Title: LOC100799654 (Subtilisin-like protease) in Glycine max [I1MXJ1]

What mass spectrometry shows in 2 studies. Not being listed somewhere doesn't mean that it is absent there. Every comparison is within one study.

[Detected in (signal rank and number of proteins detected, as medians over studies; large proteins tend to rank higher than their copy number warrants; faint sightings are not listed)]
- leaf: rank 1300 of 7200 (1 study)
- root: rank 1400 of 5500 (1 study)

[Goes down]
- roots including hypocotyl of 4-day-old soybean seedlings, cultivar Enrei | flooding (2 days) vs non-flooded, in wild type | 18-fold (n=3)
- roots including hypocotyl of 4-day-old soybean seedlings, flooding-tolerant mutant line | flooding (2 days) vs non-flooded, in mutant line | 14-fold (n=3)